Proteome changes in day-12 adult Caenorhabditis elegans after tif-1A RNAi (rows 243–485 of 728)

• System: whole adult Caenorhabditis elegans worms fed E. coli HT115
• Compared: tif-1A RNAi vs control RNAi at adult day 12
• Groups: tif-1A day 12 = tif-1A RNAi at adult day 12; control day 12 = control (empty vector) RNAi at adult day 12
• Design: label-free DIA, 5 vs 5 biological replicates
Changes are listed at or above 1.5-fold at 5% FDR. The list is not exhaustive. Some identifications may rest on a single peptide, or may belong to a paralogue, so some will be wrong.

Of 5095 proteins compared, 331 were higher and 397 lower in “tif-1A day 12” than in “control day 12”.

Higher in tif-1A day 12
• adh-1 Alcohol dehydrogenase 1 [2-fold, 5/5 agree]
• C27B7.7 Ig-like and fibronectin type-III domain-containing protein C27B7.7 [1.9-fold, 5/5 agree]
• manf-1 Mesencephalic astrocyte-derived neurotrophic factor homolog [1.9-fold, 5/5 agree]
• dohh-1 Deoxyhypusine hydroxylase [1.9-fold, 5/5 agree]
• wdr-12 Ribosome biogenesis protein WDR12 homolog [1.9-fold, 5/5 agree]
• CELE_T23B5.4 Prokaryotic-type class I peptide chain release factors domain-containing protein [1.9-fold, 5/5 agree]
• cth-2 Putative cystathionine gamma-lyase 2 [1.9-fold, 5/5 agree]
• ZK1127.4 Protein BCCIP homolog [1.9-fold, 5/5 agree]
• C06A6.2 MADF domain-containing protein [1.9-fold, 5/5 agree]
• CELE_F14D7.7 DUF148 domain-containing protein [1.9-fold, 5/5 agree]
• sams-1 Probable S-adenosylmethionine synthase 1 [1.9-fold, 5/5 agree]
• nxt-1 NTF2-related export protein [1.9-fold, 5/5 agree]
• srr-4 Serpentine Receptor, class R [1.9-fold, 5/5 agree]
• CELE_W06E11.1 RNB domain-containing protein [1.9-fold, 5/5 agree]
• cyn-10 Peptidyl-prolyl cis-trans isomerase 10 [1.9-fold, 5/5 agree]
• mob-4 MOB-like protein phocein [1.9-fold, 5/5 agree]
• CELE_Y41D4B.11 DUF1014-domain-containing protein [1.9-fold, 5/5 agree]
• cyp-14a3 CYtochrome P450 family [1.9-fold, 5/5 agree]
• CELE_F58B4.5 CHK kinase-like domain-containing protein [1.9-fold, 5/5 agree]
• bra-2 BMP Receptor Associated protein family [1.9-fold, 4/4 agree]
• CELE_Y47G6A.15 DUF148 domain-containing protein [1.9-fold, 5/5 agree]
• aat-4 Amino Acid Transporter [1.9-fold, 4/4 agree]
• mif-1 MIF (Macrophage migration Inhibitory Factor) related [1.9-fold, 5/5 agree]
• sec-16A.1 Protein transport protein sec-16A.1 [1.9-fold, 5/5 agree]
• CELE_F23D12.11 GLOBIN domain-containing protein [1.8-fold, 5/5 agree]
• F44E2.8 Uncharacterized protein F44E2.8 [1.8-fold, 5/5 agree]
• jmjc-1 Bifunctional lysine-specific demethylase and histidyl-hydroxylase NO66 [1.8-fold, 5/5 agree]
• tpa-1 Protein kinase C-like 1 [1.8-fold, 5/5 agree]
• C35A5.6 Uncharacterized protein C35A5.6 [1.8-fold, 5/5 agree]
• B0507.8 Protein containing ALS2cr12 (ALS2CR12) signature [1.8-fold, 5/5 agree]
• mre-11 Double-strand break repair protein mre-11 [1.8-fold, 5/5 agree]
• sco-1 SCO (Yeast Suppressor of Cytochrome Oxidase deficiency) homolog [1.8-fold, 5/5 agree]
• rpoa-1 DNA-directed RNA polymerase subunit [1.8-fold, 5/5 agree]
• CELE_JC8.2 WD_REPEATS_REGION domain-containing protein [1.8-fold, 5/5 agree]
• C41G11.1 Calcineurin-like phosphoesterase domain-containing protein [1.8-fold, 5/5 agree]
• sago-1 Piwi-like protein [1.8-fold, 5/5 agree]
• gpx-3 Glutathione peroxidase 3 [1.8-fold, 5/5 agree]
• CELE_R05D11.5 Transmembrane protein 208 [1.8-fold, 5/5 agree]
• CELE_W04E12.7 Nucleoside-diphosphate kinase [1.8-fold, 5/5 agree]
• ugt-26 UDP-glucuronosyltransferase [1.8-fold, 5/5 agree]
• CELE_F35F10.5 DUF19 domain-containing protein [1.8-fold, 5/5 agree]
• clec-84 C-type LECtin [1.8-fold, 5/5 agree]
• CELE_Y57G11B.5 DUF19 domain-containing protein [1.8-fold, 5/5 agree]
• CELE_Y6B3B.5 Putative inositol monophosphatase 3 [1.8-fold, 5/5 agree]
• CELE_H35B03.2 Ribonuclease P protein subunit p30 [1.8-fold, 5/5 agree]
• CELE_F35E12.10 CUB-like domain-containing protein [1.8-fold, 5/5 agree]
• C01C4.3 Putative serine/threonine-protein kinase C01C4.3 [1.7-fold, 5/5 agree]
• CELE_R166.2 Cleft lip and palate transmembrane protein 1 homolog [1.7-fold, 5/5 agree]
• spp-15 SaPosin-like Protein family [1.7-fold, 5/5 agree]
• nkcc-1 Na-K-Cl Cotransporter homolog [1.7-fold, 5/5 agree]
• C01B10.11 DUF7596 domain-containing protein [1.7-fold, 5/5 agree]
• acbp-3 Acyl-CoA-binding protein homolog 3 [1.7-fold, 5/5 agree]
• lgg-2 Protein lgg-2 [1.7-fold, 5/5 agree]
• CELE_T20D4.11 T20D4.11-like domain-containing protein [1.7-fold, 5/5 agree]
• kvs-5 BTB domain-containing protein [1.7-fold, 5/5 agree]
• cnt-1 Arf-GAP with ANK repeat and PH domain-containing protein cnt-1 [1.7-fold, 5/5 agree]
• Y47D3A.21 Density-regulated protein homolog [1.7-fold, 5/5 agree]
• CELE_K10C3.5 Elongation factor-like 1 [1.7-fold, 5/5 agree]
• spp-5 SaPosin-like Protein family [1.7-fold, 5/5 agree]
• Y43B11AR.3 TruB_N domain-containing protein [1.7-fold, 5/5 agree]
• ubq-1/ubq-2 Polyubiquitin-A [1.7-fold, 5/5 agree]
• CELE_Y57G7A.1 Secreted protein [1.7-fold, 5/5 agree]
• ampd-1 Adenosine MonoPhosphate Deaminase homolog [1.7-fold, 5/5 agree]
• ttr-16 Transthyretin-like protein 16 [1.7-fold, 5/5 agree]
• CELE_T06E6.1 WD repeat-containing protein 74 [1.7-fold, 5/5 agree]
• algn-14 Asparagine Linked Glycosylation (ALG) homolog, Nematode [1.7-fold, 5/5 agree]
• icd-2 Inhibitor of Cell Death [1.7-fold, 5/5 agree]
• CELE_T01H3.2 Peroxin/Ferlin domain-containing protein [1.7-fold, 5/5 agree]
• rpb-10 DNA-directed RNA polymerases I, II, and III subunit RPABC5 [1.7-fold, 5/5 agree]
• abt-4 ABC Transporter family [1.7-fold, 5/5 agree]
• CELE_F13D12.5 Transmembrane protein [1.7-fold, 5/5 agree]
• ttr-15 Transthyretin-like protein 15 [1.7-fold, 5/5 agree]
• CELE_Y49E10.18 Fungal lipase-type domain-containing protein [1.7-fold, 5/5 agree]
• CELE_K07C11.3 NTR domain-containing protein [1.7-fold, 5/5 agree]
• car-1 Protein LSM14 homolog car-1 [1.7-fold, 5/5 agree]
• hsp-43 Heat Shock Protein [1.7-fold, 5/5 agree]
• CELE_F25B4.7 ADP/ATP translocase [1.7-fold, 5/5 agree]
• CELE_T20D4.7 Thioredoxin domain-containing protein [1.7-fold, 5/5 agree]
• oac-10 O-ACyltransferase homolog [1.7-fold, 5/5 agree]
• mrpl-17 Mitochondrial Ribosomal Protein, Large [1.7-fold, 5/5 agree]
• nucl-1 Nucleolin homolog 1 [1.7-fold, 5/5 agree]
• tnt-4 TropoNin T [1.7-fold, 5/5 agree]
• mtq-2 MethylTransferase modifying glutamine (Q) [1.7-fold, 5/5 agree]
• arrd-11 ARRestin Domain protein [1.7-fold, 5/5 agree]
• B0024.11 Putative pseudouridine synthase B0024.11 [1.7-fold, 5/5 agree]
• CELE_T10H10.2 Sulfhydryl oxidase [1.7-fold, 5/5 agree]
• dod-23 Downstream Of DAF-16 (Regulated by DAF-16) [1.7-fold, 5/5 agree]
• clec-223 C-type LECtin [1.7-fold, 5/5 agree]
• dod-18 Downstream Of DAF-16 (Regulated by DAF-16) [1.7-fold, 5/5 agree]
• simr-1 Protein simr-1 [1.7-fold, 5/5 agree]
• CELE_T24H7.2 Hypoxia up-regulated protein 1 [1.7-fold, 5/5 agree]
• CELE_Y57A10A.27 Armadillo repeat-containing protein 4 [1.7-fold, 5/5 agree]
• rpac-40 RNA Polymerase I/III (A/C) shared subunit [1.7-fold, 5/5 agree]
• F10E9.4 Uncharacterized protein F10E9.4 [1.7-fold, 5/5 agree]
• unc-11 Phosphatidylinositol-binding clathrin assembly protein unc-11 [1.7-fold, 5/5 agree]
• rig-3 Neuronal immunoglobulin domain-containing protein rig-3 [1.7-fold, 5/5 agree]
• usp-50 Ubiquitin Specific Protease [1.6-fold, 5/5 agree]
• CELE_F10G7.10 Uncharacterized protein [1.6-fold, 5/5 agree]
• cysl-2 Bifunctional L-3-cyanoalanine synthase/cysteine synthase [1.6-fold, 5/5 agree]
• prdx-6 PeRoxireDoXin [1.6-fold, 5/5 agree]
• rol-1 ROLler: helically twisted, animals roll when moving [1.6-fold, 5/5 agree]
• CELE_Y47G6A.21 DeHydrogenases, Short chain [1.6-fold, 5/5 agree]
• hpo-27 Maestro heat-like repeat-containing protein family member 1 homolog [1.6-fold, 5/5 agree]
• cpn-4 Calponin-homology (CH) domain-containing protein [1.6-fold, 5/5 agree]
• cup-4 Acetylcholine receptor-like protein cup-4 [1.6-fold, 5/5 agree]
• npp-14 Nuclear pore complex protein 14 [1.6-fold, 5/5 agree]
• nhl-2 NHL (Ring finger b-box coiled coil) domain containing [1.6-fold, 5/5 agree]
• CELE_F55G11.4 CUB-like domain-containing protein [1.6-fold, 5/5 agree]
• mlp-1 MLP/CRP family (Muscle LIM Protein/Cysteine-rich Protein) [1.6-fold, 5/5 agree]
• F35C8.5 Cholesterol 25-hydroxylase-like protein [1.6-fold, 5/5 agree]
• far-2 Fatty-acid and retinol-binding protein 2 [1.6-fold, 5/5 agree]
• F08B12.4 Uncharacterized protein F08B12.4 [1.6-fold, 5/5 agree]
• ego-1 Enhancer of Glp-One (Glp-1) [1.6-fold, 5/5 agree]
• dhs-22 DeHydrogenases, Short chain [1.6-fold, 5/5 agree]
• C43E11.9 60S ribosome subunit biogenesis protein NIP7 homolog [1.6-fold, 5/5 agree]
• acer-1 ACEtyl-CoA Regulator [1.6-fold, 5/5 agree]
• abce-1 ABC transporter, class E [1.6-fold, 5/5 agree]
• CELE_F52E4.5 Fucose-specific lectin [1.6-fold, 5/5 agree]
• CELE_T01E8.8 BPTI/Kunitz inhibitor domain-containing protein [1.6-fold, 5/5 agree]
• CELE_R02F2.9 Large ribosomal subunit protein mL62 [1.6-fold, 5/5 agree]
• CELE_T27D12.1 Major facilitator superfamily (MFS) profile domain-containing protein [1.6-fold, 5/5 agree]

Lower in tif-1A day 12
• gfat-2 Glutamine-Fructose 6-phosphate AminoTransferase homolog [2.2-fold, 5/5 agree]
• puf-3 PUF (Pumilio/FBF) domain-containing [2.2-fold, 5/5 agree]
• T05H10.4 Uncharacterized protein T05H10.4 [2.2-fold, 5/5 agree]
• tim-1 Protein timeless homolog [2.2-fold, 5/5 agree]
• clec-266 C-type LECtin [2.2-fold, 5/5 agree]
• hil-2 Histone H1.2 [2.2-fold, 5/5 agree]
• CELE_Y37H2A.13 TransThyretin-Related family domain [2.2-fold, 5/5 agree]
• ilys-5 Invertebrate LYSozyme [2.2-fold, 5/5 agree]
• C09D4.1 Uncharacterized MFS-type transporter C09D4.1 [2.2-fold, 5/5 agree]
• lipl-5 Lipase lipl-5 [2.2-fold, 5/5 agree]
• CELE_F59A6.5 Phorbol-ester/DAG-type domain-containing protein [2.2-fold, 5/5 agree]
• dct-16 DAF-16/FOXO Controlled, germline Tumor affecting [2.2-fold, 5/5 agree]
• CELE_K04C2.2 DNA polymerase V [2.2-fold, 5/5 agree]
• CELE_F55F8.2 ATP-dependent RNA helicase [2.1-fold, 5/5 agree]
• rpl-18 Large ribosomal subunit protein eL18 [2.1-fold, 5/5 agree]
• CELE_F19C7.5 Uncharacterized protein [2.1-fold, 5/5 agree]
• rme-2 Receptor Mediated Endocytosis [2.1-fold, 5/5 agree]
• mrp-1 ABC-type glutathione-S-conjugate transporter [2.1-fold, 5/5 agree]
• CELE_F42A10.7 MD-2-related lipid-recognition domain-containing protein [2.1-fold, 5/5 agree]
• C49H3.3 UPF0642 protein YBL028C [2.1-fold, 5/5 agree]
• C45B2.1 Neuropeptide-Like Protein [2.1-fold, 5/5 agree]
• ppm-2 Probable protein phosphatase 2C T23F11.1 [2.1-fold, 5/5 agree]
• CELE_F32B5.6 BTB domain-containing protein [2.1-fold, 5/5 agree]
• lact-1 Beta-LACTamase domain containing [2.1-fold, 5/5 agree]
• CELE_F55F10.1 Midasin [2.1-fold, 5/5 agree]
• C50F4.6 Cold-shock protein [2.1-fold, 5/5 agree]
• CELE_Y41D4B.26 Chondroitin sulfate proteoglycan 4 [2.1-fold, 5/5 agree]
• acp-6 ACid Phosphatase family [2.1-fold, 5/5 agree]
• CELE_F18C12.3 Serum response factor-binding protein 1 [2.1-fold, 5/5 agree]
• hinf-1 HIstone Nuclear Factor p (P) homolog [2.1-fold, 3/3 agree]
• math-23 MATH (Meprin-associated Traf homology) domain containing [2.1-fold, 5/5 agree]
• CELE_F53B3.5 Conserved plasma membrane protein [2.1-fold, 5/5 agree]
• C05D11.1 Uncharacterized protein C05D11.1 [2.1-fold, 5/5 agree]
• dhs-20 DeHydrogenases, Short chain [2.1-fold, 5/5 agree]
• pho-1 Intestinal acid phosphatase [2-fold, 5/5 agree]
• rps-14 Small ribosomal subunit protein uS11 [2-fold, 5/5 agree]
• Y66D12A.7 Glutamyl-tRNA(Gln) amidotransferase subunit C, mitochondrial [2-fold, 5/5 agree]
• dpy-17 Cuticle collagen dpy-17 [2-fold, 3/3 agree]
• col-38 Cuticle collagen 38 [2-fold, 4/4 agree]
• chaf-2 CHromatin Assembly Factor [2-fold, 5/5 agree]
• ccar-1 CCAR1 homolog [2-fold, 5/5 agree]
• rps-30 Ribosomal Protein, Small subunit [2-fold, 5/5 agree]
• Y54E10A.10 Ribosome production factor 2 homolog [2-fold, 5/5 agree]
• mei-1 Meiotic spindle formation protein mei-1 [2-fold, 5/5 agree]
• CELE_Y57G11C.45 Neuropeptide-Like Protein [2-fold, 5/5 agree]
• dhs-2 DeHydrogenases, Short chain [2-fold, 5/5 agree]
• rps-12 Small ribosomal subunit protein eS12 [2-fold, 5/5 agree]
• rpl-10L Large ribosomal subunit protein uL16 [2-fold, 5/5 agree]
• bmk-1 Kinesin-like protein [2-fold, 5/5 agree]
• cat-4 GTP cyclohydrolase 1 [2-fold, 5/5 agree]
• nep-17 NEPrilysin metallopeptidase family [2-fold, 5/5 agree]
• dpf-5 Dipeptidyl Peptidase Four (IV) family [2-fold, 5/5 agree]
• rpl-37.2 Large ribosomal subunit protein eL37 [2-fold, 4/5 agree]
• riok-1 Serine/threonine-protein kinase RIO1 [2-fold, 5/5 agree]
• fat-2 Delta(12) fatty acid desaturase fat-2 [2-fold, 5/5 agree]
• rpl-22 Large ribosomal subunit protein eL22 [1.9-fold, 5/5 agree]
• B0222.5 BPTI/Kunitz inhibitor domain-containing protein [1.9-fold, 5/5 agree]
• rpl-19 Large ribosomal subunit protein eL19 [1.9-fold, 5/5 agree]
• Y45F10C.4 UPF0375 protein Y45F10C.4 [1.9-fold, 5/5 agree]
• flp-28 FMRF-Like Peptide [1.9-fold, 5/5 agree]
• rps-9 Small ribosomal subunit protein uS4 [1.9-fold, 5/5 agree]
• let-716 rRNA biogenesis protein RRP5 [1.9-fold, 5/5 agree]
• C23H5.8 Reelin domain-containing protein [1.9-fold, 5/5 agree]
• CELE_R31.2 Ubiquitin-like domain-containing protein [1.9-fold, 5/5 agree]
• dhs-15 DeHydrogenases, Short chain [1.9-fold, 5/5 agree]
• rps-0 Small ribosomal subunit protein uS2 [1.9-fold, 5/5 agree]
• CELE_H25K10.4 DUF4440 domain-containing protein [1.9-fold, 5/5 agree]
• rpl-8 Large ribosomal subunit protein uL2 [1.9-fold, 5/5 agree]
• acl-6 Probable glycerol-3-phosphate acyltransferase, mitochondrial [1.9-fold, 5/5 agree]
• C18D11.3 Fcf2 domain-containing protein [1.9-fold, 4/4 agree]
• col-149 COLlagen [1.9-fold, 4/4 agree]
• rps-8 Small ribosomal subunit protein eS8 [1.9-fold, 5/5 agree]
• CELE_F53C11.4 SH2 domain-containing protein [1.9-fold, 5/5 agree]
• rpl-13 Large ribosomal subunit protein eL13 [1.9-fold, 5/5 agree]
• rps-21 Small ribosomal subunit protein eS21 [1.9-fold, 5/5 agree]
• CELE_F15E6.3 RNA binding protein [1.9-fold, 5/5 agree]
• rpl-4 Large ribosomal subunit protein uL4 [1.9-fold, 5/5 agree]
• rps-10 Ribosomal Protein, Small subunit [1.9-fold, 5/5 agree]
• CELE_T20B3.1 Choline/carnitine acyltransferase domain-containing protein [1.9-fold, 5/5 agree]
• CELE_Y51F10.10 UBA domain-containing protein [1.9-fold, 5/5 agree]
• CELE_M05B5.3 Flocculation protein FLO11-like [1.9-fold, 5/5 agree]
• psf-3 PSF (Yeast Partner of Sld Five) conserved replication factor, GINS complex [1.9-fold, 5/5 agree]
• rpl-36 Large ribosomal subunit protein eL36 [1.9-fold, 5/5 agree]
• CELE_Y50D7A.3 phosphorylase kinase [1.9-fold, 5/5 agree]
• cpt-5 Carnitine Palmitoyl Transferase [1.9-fold, 5/5 agree]
• CELE_T22B7.7 HotDog ACOT-type domain-containing protein [1.9-fold, 5/5 agree]
• wdr-46 WD repeat-containing protein 46 [1.8-fold, 5/5 agree]
• F56F10.1 Putative serine protease F56F10.1 [1.8-fold, 5/5 agree]
• rps-24 Ribosomal Protein, Small subunit [1.8-fold, 5/5 agree]
• dhs-3 Protein dhs-3 [1.8-fold, 5/5 agree]
• CELE_K08F4.1 AAA+ ATPase domain-containing protein [1.8-fold, 4/4 agree]
• rps-16 Small ribosomal subunit protein uS9 [1.8-fold, 5/5 agree]
• CELE_F44E5.4 Heat shock protein 70 [1.8-fold, 5/5 agree]
• rpl-9 Large ribosomal subunit protein uL6 [1.8-fold, 5/5 agree]
• C26B9.5 Serine protease K12H4.7 [1.8-fold, 5/5 agree]
• clec-88 C-type lectin domain-containing protein 88 [1.8-fold, 5/5 agree]
• col-140 COLlagen [1.8-fold, 5/5 agree]
• lid-1 Abhydrolase domain-containing protein lid-1 [1.8-fold, 5/5 agree]
• CELE_T07D3.9 HotDog ACOT-type domain-containing protein [1.8-fold, 5/5 agree]
• CELE_R07B7.8 Lipase_GDSL domain-containing protein [1.8-fold, 5/5 agree]
• cht-1 Probable endochitinase [1.8-fold, 5/5 agree]
• CELE_T25C12.3 C-type LECtin [1.8-fold, 5/5 agree]
• CELE_F59A2.2 Uncharacterized protein [1.8-fold, 5/5 agree]
• CELE_Y37E3.8 Large ribosomal subunit protein uL15 [1.8-fold, 5/5 agree]
• lec-11 Galectin [1.8-fold, 5/5 agree]
• acdh-7 Acyl CoA DeHydrogenase [1.8-fold, 5/5 agree]
• CELE_F28B4.3 C-type LECtin [1.8-fold, 5/5 agree]
• rpl-32 Ribosomal Protein, Large subunit [1.8-fold, 5/5 agree]
• cav-1 Caveolin-1 [1.8-fold, 5/5 agree]
• F33H2.3 Acidic leucine-rich nuclear phosphoprotein 32-related protein 1 [1.8-fold, 5/5 agree]
• ifa-3 Intermediate filament protein ifa-3 [1.8-fold, 5/5 agree]
• rpl-26 Large ribosomal subunit protein uL24 [1.8-fold, 5/5 agree]
• acdh-12 Acyl CoA DeHydrogenase [1.8-fold, 5/5 agree]
• pfas-1 Probable phosphoribosylformylglycinamidine synthase [1.8-fold, 5/5 agree]
• CELE_Y34B4A.9 DUF19 domain-containing protein [1.8-fold, 5/5 agree]
• pqn-53 Prion-like-(Q/N-rich)-domain-bearing protein [1.8-fold, 5/5 agree]
• rps-19 Small ribosomal subunit protein eS19 [1.8-fold, 5/5 agree]
• lsy-22 STI1 domain-containing protein [1.8-fold, 5/5 agree]
• rpl-13A Large ribosomal subunit protein uL13 [1.8-fold, 5/5 agree]
• cpt-2 Carnitine Palmitoyl Transferase [1.8-fold, 5/5 agree]
• C23H4.3 Carboxylesterase type B domain-containing protein [1.8-fold, 5/5 agree]
• sup-17 Disintegrin and metalloproteinase domain-containing protein 10 homolog [1.8-fold, 5/5 agree]